Effect of trichostatin A on the hippocampal proteome of type 2 diabetic mice

Type 2 diabetic mice were treated with trichostatin A, a broad inhibitor of class I and II histone deacetylases, or with DMSO vehicle, and their hippocampi were analysed by label-free data-independent mass spectrometry. The drug was being examined as a possible protection against diabetes-related cognitive dysfunction.

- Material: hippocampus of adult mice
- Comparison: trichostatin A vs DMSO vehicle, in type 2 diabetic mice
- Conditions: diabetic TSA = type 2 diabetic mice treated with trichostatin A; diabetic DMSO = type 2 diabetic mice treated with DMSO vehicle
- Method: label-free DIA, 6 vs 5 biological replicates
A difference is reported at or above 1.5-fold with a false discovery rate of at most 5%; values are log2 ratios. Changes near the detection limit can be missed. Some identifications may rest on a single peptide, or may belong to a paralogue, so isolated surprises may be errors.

Of 3919 proteins compared, 4 were higher and 6 lower in “diabetic TSA” than in “diabetic DMSO”.

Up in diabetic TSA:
- Lmbrd1 Lysosomal cobalamin transport escort protein LMBD1 [Q8K0B2]  +2.5, 6/6 agree, q=0.001
- Tex10 Testis-expressed protein 10 [Q3URQ0]  +1.8, 5/5 agree, q=0.001
- Aldh18a1 Delta-1-pyrroline-5-carboxylate synthase [Q9Z110]  +0.7, 6/6 agree, q=0.03
- Vma21 Vacuolar ATPase assembly integral membrane protein Vma21 [Q78T54]  +0.6, 6/6 agree, q=0.001

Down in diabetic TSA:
- Serpine2 Glia-derived nexin [Q07235]  -2.4, 2/2 agree, q=0.02
- Atcay Caytaxin [Q8BHE3]  -1.6, 6/6 agree, q=0.001
- H1-2 Histone H1.2 [P15864]  -0.9, 6/6 agree, q=0.03
- Dip2b Disco-interacting protein 2 homolog B [Q3UH60]  -0.9, 6/6 agree, q=0.001
- Ampd3 AMP deaminase 3 [O08739]  -0.8, 6/6 agree, q=0.04
- Cacna1c Voltage-dependent L-type calcium channel subunit alpha-1C [Q01815]  -0.6, 6/6 agree, q=0.05

The largest shifts run opposite to those seen in diabetic versus healthy hippocampus. Lmbrd1 rises 5.8x with trichostatin A, while glia-derived nexin (Serpine2) and caytaxin fall, all moving back toward healthy levels. Linker histone H1.2 and the L-type calcium channel Cacna1c are also lower after treatment.